# Canis lupus ITGB1 Integrin beta [E2RT60]

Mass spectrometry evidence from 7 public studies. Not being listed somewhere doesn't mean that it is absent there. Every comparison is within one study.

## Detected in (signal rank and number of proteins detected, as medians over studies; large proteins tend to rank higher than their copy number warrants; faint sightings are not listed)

• endothelial colony-forming cells [#150 of 7200 (1 study)]
• SI-6 cells (Canis lupus familiaris with Influenza A virus) [#240 of 1300 (1 study)]
• MDCK cells (Canis lupus familiaris with Influenza A virus) [#270 of 1300 (1 study)]

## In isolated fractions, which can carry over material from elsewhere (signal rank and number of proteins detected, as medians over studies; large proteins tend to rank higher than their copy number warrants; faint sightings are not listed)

• dog uterine stromal cells, extracellular vesicles [#31 of 2200 (1 study)]
• MDCK cells, extracellular vesicles [#66 of 680 (2 studies, 33 to 99)]
• cecum, mucus [#560 of 2700 (1 study)]
• duodenum, mucus [#750 of 3300 (1 study)]
• ileum, mucus [#760 of 3100 (1 study)]
• distal colon, mucus [#810 of 3600 (1 study)]
• jejunum, mucus [#850 of 3500 (1 study)]
• proximal colon, mucus [#840 of 3200 (1 study)]

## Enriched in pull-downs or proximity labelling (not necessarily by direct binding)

• Pals1-APEX2-EGFP with H2O2 (0 min) vs no-peroxide control, in streptavidin pull-downs of APEX2 proximity-labelled proteins from MDCK-II cells: 55x (n=3)